## Anterior gradient 2, protein disulphide isomerase family member (Agr2) in Rattus norvegicus

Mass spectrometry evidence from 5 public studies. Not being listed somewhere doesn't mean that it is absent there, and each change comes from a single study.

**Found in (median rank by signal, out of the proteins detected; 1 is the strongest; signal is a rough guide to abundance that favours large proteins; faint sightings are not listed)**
• submandibular gland; #30 of 4700 (1 study)
• colon; #65 of 1800 (1 study)
• bronchoalveolar lavage fluid; #180 of 470 (1 study)
• lung; #1800 of 7600 (2 studies, 1400 to 2100)